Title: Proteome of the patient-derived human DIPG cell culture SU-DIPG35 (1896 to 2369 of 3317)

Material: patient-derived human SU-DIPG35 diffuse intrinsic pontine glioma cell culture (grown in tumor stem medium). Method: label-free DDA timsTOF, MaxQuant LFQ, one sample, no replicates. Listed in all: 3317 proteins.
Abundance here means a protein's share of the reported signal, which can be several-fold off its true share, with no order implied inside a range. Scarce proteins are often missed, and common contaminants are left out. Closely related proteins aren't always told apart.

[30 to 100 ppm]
symbol,protein_name
A2M,Alpha-2-macroglobulin
ABCB7,"Iron-sulfur clusters transporter ABCB7, mitochondrial"
ACAD9,"Complex I assembly factor ACAD9, mitochondrial"
ACBD3,Golgi resident protein GCP60
ACBD5,Acyl-CoA-binding domain-containing protein 5
ACSF2,"Medium-chain acyl-CoA ligase ACSF2, mitochondrial"
ACSF3,"Malonate--CoA ligase ACSF3, mitochondrial"
ACY1,Aminoacylase-1
ADI1,Acireductone dioxygenase
ADPGK,ADP-dependent glucokinase
ADPRS,ADP-ribosylhydrolase ARH3
AFG2A,ATPase family gene 2 protein homolog A
AHCTF1,Protein ELYS
ALAD,Delta-aminolevulinic acid dehydratase
ALCAM,CD166 antigen
ANKFY1,Rabankyrin-5
ANXA11,Annexin A11
AP2A2,AP-2 complex subunit alpha-2
AP3M1,AP-3 complex subunit mu-1
APOOL,MICOS complex subunit MIC27
AQR,RNA helicase aquarius
ARF6,ADP-ribosylation factor 6
ARFGAP1,ADP-ribosylation factor GTPase-activating protein 1
ARFIP1,Arfaptin-1
ARPC1B,Actin-related protein 2/3 complex subunit 1B
ASH2L,Set1/Ash2 histone methyltransferase complex subunit ASH2
ATAD3B,ATPase family AAA domain-containing protein 3B
ATP1B1,Sodium/potassium-transporting ATPase subunit beta-1
ATP1B2,Sodium/potassium-transporting ATPase subunit beta-2
ATRX,Transcriptional regulator ATRX
ATXN2,Ataxin-2
AUP1,Lipid droplet-regulating VLDL assembly factor AUP1
BACC1,BPTF-associated chromatin complex component 1
BCAT1,"Branched-chain-amino-acid aminotransferase, cytosolic"
BDH2,Dehydrogenase/reductase SDR family member 6
BIN1,Myc box-dependent-interacting protein 1
BLOC1S1,Biogenesis of lysosome-related organelles complex 1 subunit 1
BOLA2,BolA-like protein 2
BOP1,Ribosome biogenesis protein BOP1
BPHL,Serine hydrolase BPHL
BRD4,Bromodomain-containing protein 4
BZW2,eIF5-mimic protein 1
C8orf33,UPF0488 protein C8orf33
CADM1,Cell adhesion molecule 1
CALD1,Caldesmon
CARMIL1,F-actin-uncapping protein LRRC16A
CASK,Peripheral plasma membrane protein CASK
CBX1,Chromobox protein homolog 1
CBX2,Chromobox protein homolog 2
CCDC86,Coiled-coil domain-containing protein 86
CD2BP2,CD2 antigen cytoplasmic tail-binding protein 2
CDC73,Parafibromin
CENPB,Major centromere autoantigen B
CERS1,Ceramide synthase 1
CHD8,Chromodomain-helicase-DNA-binding protein 8
CHMP3,Charged multivesicular body protein 3
CHMP4B,Charged multivesicular body protein 4b
CHMP5,Charged multivesicular body protein 5
CHMP7,Charged multivesicular body protein 7
CLASP2,CLIP-associating protein 2
CNOT1,CCR4-NOT transcription complex subunit 1
CNOT9,CCR4-NOT transcription complex subunit 9
CNPY3,Protein canopy homolog 3
COPS5,COP9 signalosome complex subunit 5
COPS6,COP9 signalosome complex subunit 6
CORO7,Coronin-7
CPOX,"Oxygen-dependent coproporphyrinogen-III oxidase, mitochondrial"
CPSF1,Cleavage and polyadenylation specificity factor subunit 1
CREG1,Protein CREG1
CRK,Adapter molecule crk
CRNKL1,Crooked neck-like protein 1
CSPG4,Chondroitin sulfate proteoglycan 4
CTNND2,Catenin delta-2
CUL4B,Cullin-4B
CUL5,Cullin-5
CYB5A,Cytochrome b5
CYBC1,Cytochrome b-245 chaperone 1
CZIB,CXXC motif containing zinc binding protein
DBT,"Lipoamide acyltransferase component of branched-chain alpha-keto acid dehydrogenase complex, mitochondrial"
DCAF7,DDB1- and CUL4-associated factor 7
DCAF8,DDB1- and CUL4-associated factor 8
DCTN1,Dynactin subunit 1
DCTN3,Dynactin subunit 3
DCTN4,Dynactin subunit 4
DCTN6,Dynactin subunit 6
DCX,Neuronal migration protein doublecortin
DDX27,Probable ATP-dependent RNA helicase DDX27
DDX56,Probable ATP-dependent RNA helicase DDX56
DEGS1,Sphingolipid delta(4)-desaturase DES1
DERA,Deoxyribose-phosphate aldolase
DHCR24,Delta(24)-sterol reductase
DHODH,"Dihydroorotate dehydrogenase (quinone), mitochondrial"
DHRS7,Dehydrogenase/reductase SDR family member 7
DHRS7B,Dehydrogenase/reductase SDR family member 7B
DHX36,ATP-dependent DNA/RNA helicase DHX36
DHX38,Pre-mRNA-splicing factor ATP-dependent RNA helicase PRP16
DIDO1,Death-inducer obliterator 1
DIS3,Exosome complex exonuclease RRP44
DLG1,Disks large homolog 1
DNAJA2,DnaJ homolog subfamily A member 2
DNAJC19,Mitochondrial import inner membrane translocase subunit TIM14
DNAJC7,DnaJ homolog subfamily C member 7
DNAJC8,DnaJ homolog subfamily C member 8
DNMT1,DNA (cytosine-5)-methyltransferase 1
DNMT3A,DNA (cytosine-5)-methyltransferase 3A
DNPEP,Aspartyl aminopeptidase
DPF2,Zinc finger protein ubi-d4
DPP3,Dipeptidyl peptidase 3
DPP7,Dipeptidyl peptidase 2
DPYSL4,Dihydropyrimidinase-related protein 4
DTD1,D-aminoacyl-tRNA deacylase 1
DTYMK,Thymidylate kinase
DYNC1I2,Cytoplasmic dynein 1 intermediate chain 2
EDF1,Endothelial differentiation-related factor 1
EEA1,Early endosome antigen 1
EIF2B2,Translation initiation factor eIF2B subunit beta
EIF2B3,Translation initiation factor eIF2B subunit gamma
EIF3J,Eukaryotic translation initiation factor 3 subunit J
ELOA,Elongin-A
EMC2,ER membrane protein complex subunit 2
EMC3,ER membrane protein complex subunit 3
EMC4,ER membrane protein complex subunit 4
EMC7,Endoplasmic reticulum membrane protein complex subunit 7
EMG1,Ribosomal RNA small subunit methyltransferase NEP1
ENOPH1,Enolase-phosphatase E1
ENPP4,Bis(5'-adenosyl)-triphosphatase ENPP4
ERAP2,Endoplasmic reticulum aminopeptidase 2
ERLEC1,Endoplasmic reticulum lectin 1
EXD2,Exonuclease 3'-5' domain-containing protein 2
EXOC4,Exocyst complex component 4
EXOSC2,Exosome complex component RRP4
EXOSC6,Exosome complex component MTR3
FAHD1,"Oxaloacetate tautomerase FAHD1, mitochondrial"
FAHD2A,"Oxaloacetate tautomerase FAHD2A, mitochondrial"
FAM114A2,Protein FAM114A2
FAM136A,Protein FAM136A
FAM234A,Protein FAM234A
FAM98A,Protein FAM98A
FKBP15,FK506-binding protein 15
FKBP7,Peptidyl-prolyl cis-trans isomerase FKBP7
FLAD1,FAD synthase
FNDC3A,Fibronectin type-III domain-containing protein 3A
FOXK1,Forkhead box protein K1
FTSJ3,pre-rRNA 2'-O-ribose RNA methyltransferase FTSJ3
GABARAPL2,Gamma-aminobutyric acid receptor-associated protein-like 2
GAK,Cyclin-G-associated kinase
GALK1,Galactokinase
GAPVD1,GTPase-activating protein and VPS9 domain-containing protein 1
GFPT1,Glutamine--fructose-6-phosphate aminotransferase [isomerizing] 1
GFUS,GDP-L-fucose synthase
GGT7,Glutathione hydrolase 7
GMPPB,Mannose-1-phosphate guanylyltransferase catalytic subunit beta
GMPR2,GMP reductase 2
GNA11,Guanine nucleotide-binding protein subunit alpha-11
GNAQ,Guanine nucleotide-binding protein G(q) subunit alpha
GNL2,Nucleolar GTP-binding protein 2
GNL3,Guanine nucleotide-binding protein-like 3
GNPAT,Dihydroxyacetone phosphate acyltransferase
GOLGA2,Golgin subfamily A member 2
GOLIM4,Golgi integral membrane protein 4
GOSR1,Golgi SNAP receptor complex member 1
GPD1L,Glycerol-3-phosphate dehydrogenase 1-like protein
GPM6A,Neuronal membrane glycoprotein M6-a
GPR89B/GPR89A,Golgi pH regulator B
GPX7,Glutathione peroxidase 7
GRB2,Growth factor receptor-bound protein 2
GRWD1,Glutamate-rich WD repeat-containing protein 1
GSS,Glutathione synthetase
GTF2F2,General transcription factor IIF subunit 2
GUSB,Beta-glucuronidase
HAT1,Histone acetyltransferase type B catalytic subunit
HBS1L,HBS1-like protein
HDAC1,Histone deacetylase 1
HIGD1A,"HIG1 domain family member 1A, mitochondrial"
HK2,Hexokinase-2
HMBS,Porphobilinogen deaminase
HMGCL,"Hydroxymethylglutaryl-CoA lyase, mitochondrial"
HPF1,Histone PARylation factor 1
HYPK,Huntingtin-interacting protein K
IDH3G,"Isocitrate dehydrogenase [NAD] subunit gamma, mitochondrial"
IFI35,Interferon-induced 35 kDa protein
IFIT5,Interferon-induced protein with tetratricopeptide repeats 5
ILK,Scaffold protein ILK
ILKAP,Integrin-linked kinase-associated serine/threonine phosphatase 2C
INF2,Inverted formin-2
IQGAP2,Ras GTPase-activating-like protein IQGAP2
IRF2BP1,Interferon regulatory factor 2-binding protein 1
IRF2BPL,Probable E3 ubiquitin-protein ligase IRF2BPL
ISOC1,Isochorismatase domain-containing protein 1
ISYNA1,Inositol-3-phosphate synthase 1
ITGA7,Integrin alpha-7
ITM2C,Integral membrane protein 2C
ITPKB,Inositol-trisphosphate 3-kinase B
IWS1,Protein IWS1 homolog
JPT2,Jupiter microtubule associated homolog 2
KCND2,A-type voltage-gated potassium channel KCND2
KCNN3,Small conductance calcium-activated potassium channel protein 3
KDM3B,Lysine-specific demethylase 3B
KHDRBS3,"KH domain-containing, RNA-binding, signal transduction-associated protein 3"
KIF5C,Kinesin heavy chain isoform 5C
KPNA3,Importin subunit alpha-4
KPNA6,Importin subunit alpha-7
KRT8,"Keratin, type II cytoskeletal 8"
KYAT1,Kynurenine--oxoglutarate transaminase 1
L3HYPDH,Trans-3-hydroxy-L-proline dehydratase
LAMTOR2,Ragulator complex protein LAMTOR2
LAMTOR4,Ragulator complex protein LAMTOR4
LANCL1,Glutathione S-transferase LANCL1
LCLAT1,Lysocardiolipin acyltransferase 1
LEO1,RNA polymerase-associated protein LEO1
LGMN,Legumain
LLPH,Protein LLP homolog
LNPEP,Leucyl-cystinyl aminopeptidase
LPCAT1,Lysophosphatidylcholine acyltransferase 1
LRIG1,Leucine-rich repeats and immunoglobulin-like domains protein 1
LRRC4B,Leucine-rich repeat-containing protein 4B
LRWD1,Leucine-rich repeat and WD repeat-containing protein 1
LSAMP,Limbic system-associated membrane protein
LSM1,U6 snRNA-associated Sm-like protein LSm1
LSM8,U6 snRNA-associated Sm-like protein LSm8
LTA4H,Leukotriene A-4 hydrolase
LUC7L3,Luc7-like protein 3
LYRM2,LYR motif-containing protein 2
LYRM7,Complex III assembly factor LYRM7
MAOA,Amine oxidase [flavin-containing] A
MAP4K4,Mitogen-activated protein kinase kinase kinase kinase 4
MAP7D1,MAP7 domain-containing protein 1
MAPK3,Mitogen-activated protein kinase 3
MAPKAPK2,MAP kinase-activated protein kinase 2
MAVS,Mitochondrial antiviral-signaling protein
MBD3,Methyl-CpG-binding domain protein 3
MBOAT7,Membrane-bound acylglycerophosphatidylinositol O-acyltransferase MBOAT7
MEMO1,Protein MEMO1
MEST,Mesoderm-specific transcript homolog protein
METAP2,Methionine aminopeptidase 2
MFF,Mitochondrial fission factor
MICOS13,MICOS complex subunit MIC13
MKI67,Proliferation marker protein Ki-67
MMTAG2,Multiple myeloma tumor-associated protein 2
MOB1A,MOB kinase activator 1A
MOV10,Helicase MOV-10
MPI,Mannose-6-phosphate isomerase
MPV17,Mitochondrial inner membrane protein Mpv17
MRE11,Double-strand break repair protein MRE11
MRPL2,Large ribosomal subunit protein uL2m
MRPL21,Large ribosomal subunit protein bL21m
MRPL22,Large ribosomal subunit protein uL22m
MRPL24,Large ribosomal subunit protein uL24m
MRPL37,Large ribosomal subunit protein mL37
MRPL43,Large ribosomal subunit protein mL43
MRPL45,Large ribosomal subunit protein mL45
MRPL46,Large ribosomal subunit protein mL46
MRPL48,Large ribosomal subunit protein mL48
MRPS11,Small ribosomal subunit protein uS11m
MRPS17,Small ribosomal subunit protein uS17m
MRPS18B,Small ribosomal subunit protein mS40
MRPS2,Small ribosomal subunit protein uS2m
MRPS25,Small ribosomal subunit protein mS25
MRPS26,Small ribosomal subunit protein mS26
MRPS28,Small ribosomal subunit protein bS1m
MRPS33,Small ribosomal subunit protein mS33
MSH2,DNA mismatch repair protein Msh2
MSRA,Mitochondrial peptide methionine sulfoxide reductase
MT-CO1,Cytochrome c oxidase subunit 1
MTFR1L,Mitochondrial fission regulator 1-like
MTIF2,"Translation initiation factor IF-2, mitochondrial"
MTREX,Exosome RNA helicase MTR4
MVK,Mevalonate kinase
MVP,Major vault protein
MYO6,Unconventional myosin-VI
NADK2,"NAD kinase 2, mitochondrial"
NAE1,NEDD8-activating enzyme E1 regulatory subunit
NAGK,N-acetyl-D-glucosamine kinase
NCAPD2,Condensin complex subunit 1
NCOA5,Nuclear receptor coactivator 5
NDRG3,Protein NDRG3
NDUFA7,NADH dehydrogenase [ubiquinone] 1 alpha subcomplex subunit 7
NDUFAF7,"Protein arginine methyltransferase NDUFAF7, mitochondrial"
NDUFS4,"NADH dehydrogenase [ubiquinone] iron-sulfur protein 4, mitochondrial"
NDUFS6,"NADH dehydrogenase [ubiquinone] iron-sulfur protein 6, mitochondrial"
NELFA,Negative elongation factor A
NIPBL,Nipped-B-like protein
NOL3,Nucleolar protein 3
NOMO1,BOS complex subunit NOMO1
NOP16,Nucleolar protein 16
NPM3,Nucleoplasmin-3
NRBP1,Nuclear receptor-binding protein
NRDC,Nardilysin
NRM,Nurim
NTMT1,N-terminal Xaa-Pro-Lys N-methyltransferase 1
NUDCD1,NudC domain-containing protein 1
NUDT16L1,Tudor-interacting repair regulator protein
NUP107,Nuclear pore complex protein Nup107
NUP153,Nuclear pore complex protein Nup153
NUP37,Nucleoporin Nup37
NUP43,Nucleoporin Nup43
NUP50,Nuclear pore complex protein Nup50
NUP54,Nucleoporin p54
NUP88,Nuclear pore complex protein Nup88
OAT,"Ornithine aminotransferase, mitochondrial"
OPA1,"Dynamin-like GTPase OPA1, mitochondrial"
OSBP,Oxysterol-binding protein 1
OXSR1,Serine/threonine-protein kinase OSR1
P3H1,Prolyl 3-hydroxylase 1
P3H4,Endoplasmic reticulum protein SC65
PAF1,RNA polymerase II-associated factor 1 homolog
PARS2,"Probable proline--tRNA ligase, mitochondrial"
PAXX,Protein PAXX
PBRM1,Protein polybromo-1
PDCD11,Protein RRP5 homolog
PDCD4,Programmed cell death protein 4
PDIA5,Protein disulfide-isomerase A5
PDK3,"[Pyruvate dehydrogenase (acetyl-transferring)] kinase isozyme 3, mitochondrial"
PEG10,Retrotransposon-derived protein PEG10
PES1,Pescadillo homolog
PEX14,Peroxisomal membrane protein PEX14
PFDN5,Prefoldin subunit 5
PHC2,Polyhomeotic-like protein 2
PITPNB,Phosphatidylinositol transfer protein beta isoform
PLAA,Phospholipase A-2-activating protein
PLBD2,Putative phospholipase B-like 2
POLR2A,DNA-directed RNA polymerase II subunit RPB1
PPID,Peptidyl-prolyl cis-trans isomerase D
PPIL3,Peptidyl-prolyl cis-trans isomerase-like 3
PPM1A,Protein phosphatase 1A
PPP1R7,Protein phosphatase 1 regulatory subunit 7
PPP2R5D,Serine/threonine-protein phosphatase 2A 56 kDa regulatory subunit delta isoform
PPP3CA,Protein phosphatase 3 catalytic subunit alpha
PQBP1,Polyglutamine-binding protein 1
PRKAA1,5'-AMP-activated protein kinase catalytic subunit alpha-1
PRKACB,cAMP-dependent protein kinase catalytic subunit beta
PRPF38A,Pre-mRNA-splicing factor 38A
PRRC2C,Protein PRRC2C
PRRX1,Paired mesoderm homeobox protein 1
PSMF1,Proteasome inhibitor PI31 subunit
PSPH,Phosphoserine phosphatase
PTPMT1,Phosphatidylglycerophosphatase and protein-tyrosine phosphatase 1
PTPN1,Tyrosine-protein phosphatase non-receptor type 1
PTPRS,Receptor-type tyrosine-protein phosphatase S
PUM1,Pumilio homolog 1
PYGL,"Glycogen phosphorylase, liver form"
QSOX2,Sulfhydryl oxidase 2
RAB12,Ras-related protein Rab-12
RAB24,Ras-related protein Rab-24
RAB3GAP1,Rab3 GTPase-activating protein catalytic subunit
RAB9A,Ras-related protein Rab-9A
RABGAP1,Rab GTPase-activating protein 1
RANBP3,Ran-binding protein 3
RB1,Retinoblastoma-associated protein
RBM15,RNA-binding protein 15
RBM15B,Putative RNA-binding protein 15B
RBM17,Splicing factor 45
RBM34,RNA-binding protein 34
RCOR1,REST corepressor 1
RCOR3,REST corepressor 3
RFC1,Replication factor C subunit 1
RHBDD2,Rhomboid domain-containing protein 2
RHOT1,Mitochondrial Rho GTPase 1
RIC8A,Chaperone Ric-8A
RIDA,2-iminobutanoate/2-iminopropanoate deaminase
RING1,E3 ubiquitin-protein ligase RING1
RNMT,mRNA cap guanine-N(7) methyltransferase
RPF2,Ribosome production factor 2 homolog
RRAS,Ras-related protein R-Ras
RRP12,RRP12-like protein
RRP8,Ribosomal RNA-processing protein 8
RRS1,Ribosome biogenesis regulatory protein homolog
RSRC2,Arginine/serine-rich coiled-coil protein 2
RTL8C/RTL8B,Retrotransposon Gag-like protein 8C
RXRG,Retinoic acid receptor RXR-gamma
SALL2,Sal-like protein 2
SAP130,Histone deacetylase complex subunit SAP130
SAR1B,Small COPII coat GTPase SAR1B
SARDH,"Sarcosine dehydrogenase, mitochondrial"
SCAF4,SR-related and CTD-associated factor 4
SCAMP1,Secretory carrier-associated membrane protein 1
SDF2L1,Stromal cell-derived factor 2-like protein 1
SDF4,45 kDa calcium-binding protein
SEC16A,Protein transport protein Sec16A
SEC63,Translocation protein SEC63 homolog
SELENBP1,Methanethiol oxidase
SENP3,Sentrin-specific protease 3
SEPTIN5,Septin-5
SERPINE2,Glia-derived nexin
SGPL1,Sphingosine-1-phosphate lyase 1
SGSH,N-sulphoglucosamine sulphohydrolase
SKIC8,Superkiller complex protein 8
SLC25A10,Mitochondrial dicarboxylate carrier
SLC25A20,Mitochondrial carnitine/acylcarnitine carrier protein
SLC25A25,Mitochondrial adenyl nucleotide antiporter SLC25A25
SLC27A1,Long-chain fatty acid transport protein 1
SLC37A4,Glucose-6-phosphate exchanger SLC37A4
SMARCA2,SWI/SNF-related matrix-associated actin-dependent regulator of chromatin subfamily A member 2
SMARCAD1,SWI/SNF-related matrix-associated actin-dependent regulator of chromatin subfamily A containing DEAD/H box 1
SMCHD1,Structural maintenance of chromosomes flexible hinge domain-containing protein 1
SMPD4,Sphingomyelin phosphodiesterase 4
SNW1,SNW domain-containing protein 1
SNX12,Sorting nexin-12
SNX4,Sorting nexin-4
SOX5,Transcription factor SOX-5
SPARCL1,SPARC-like protein 1
STAG2,Cohesin subunit SA-2
STAU1,Double-stranded RNA-binding protein Staufen homolog 1
STK4,Serine/threonine-protein kinase 4
STRBP,Spermatid perinuclear RNA-binding protein
STXBP3,Syntaxin-binding protein 3
SUPT5H,Transcription elongation factor SPT5
SYAP1,Synapse-associated protein 1
SYMPK,Symplekin
SYT1,Synaptotagmin-1
TAMM41,"Phosphatidate cytidylyltransferase, mitochondrial"
TBC1D15,TBC1 domain family member 15
TBC1D5,TBC1 domain family member 5
TBL3,Transducin beta-like protein 3
TBRG4,FAST kinase domain-containing protein 4
TDRKH,Tudor and KH domain-containing protein
TERF2IP,Telomeric repeat-binding factor 2-interacting protein 1
THUMPD3,tRNA (guanine(6)-N(2))-methyltransferase THUMP3
TIA1,Cytotoxic granule associated RNA binding protein TIA1
TIMM10,Mitochondrial import inner membrane translocase subunit Tim10
TKFC,Triokinase/FMN cyclase
TMEM214,Transmembrane protein 214
TMX3,Protein disulfide-isomerase TMX3
TOR1AIP2,Torsin-1A-interacting protein 2
TOR1B,Torsin-1B
TREX1,Three-prime repair exonuclease 1
TRIP12,E3 ubiquitin-protein ligase TRIP12
TRMT2A,tRNA (uracil-5-)-methyltransferase homolog A
TRMT6,tRNA (adenine(58)-N(1))-methyltransferase non-catalytic subunit TRM6
TRNT1,"CCA tRNA nucleotidyltransferase 1, mitochondrial"
TSNAX,Translin-associated protein X
TSPAN3,Tetraspanin-3
TTC1,Tetratricopeptide repeat protein 1
TTYH3,Protein tweety homolog 3
TUBGCP2,Gamma-tubulin complex component 2
TWF2,Twinfilin-2
UBA6,Ubiquitin-like modifier-activating enzyme 6
UBE2K,Ubiquitin-conjugating enzyme E2 K
UBE4A,Ubiquitin conjugation factor E4 A
UBR4,E3 ubiquitin-protein ligase UBR4
UBXN1,UBX domain-containing protein 1
UBXN6,UBX domain-containing protein 6
UBXN7,UBX domain-containing protein 7
UQCC1,Ubiquinol-cytochrome c reductase complex assembly factor 1
UQCC2,Ubiquinol-cytochrome c reductase complex assembly factor 2
USF1/USF2,Upstream stimulatory factor 1
USP15,Ubiquitin carboxyl-terminal hydrolase 15
USP8,Ubiquitin carboxyl-terminal hydrolase 8
UTP18,U3 small nucleolar RNA-associated protein 18 homolog
VAMP3,Vesicle-associated membrane protein 3
VASP,Vasodilator-stimulated phosphoprotein
VIRMA,Protein virilizer homolog
VPS16,Vacuolar protein sorting-associated protein 16 homolog
VPS25,Vacuolar protein-sorting-associated protein 25
VPS26B,Vacuolar protein sorting-associated protein 26B
VWA8,von Willebrand factor A domain-containing protein 8
WASHC2A/WASHC2C,WASH complex subunit 2A
WBP2,WW domain-binding protein 2
WDR43,WD repeat-containing protein 43
WDR5,WD repeat-containing protein 5
XAB2,Pre-mRNA-splicing factor SYF1
XPNPEP1,Xaa-Pro aminopeptidase 1
XPO5,Exportin-5
XRCC1,DNA repair protein XRCC1
YIF1A,Protein YIF1A
YTHDC1,YTH domain-containing protein 1
YTHDF3,YTH domain-containing family protein 3
YWHAH,14-3-3 protein eta
ZC3H14,Zinc finger CCCH domain-containing protein 14
ZC3HAV1,Zinc finger CCCH-type antiviral protein 1
ZFPL1,Zinc finger protein-like 1
ZFR,Zinc finger RNA-binding protein
ZNF638,Zinc finger protein 638
ZW10,Centromere/kinetochore protein zw10 homolog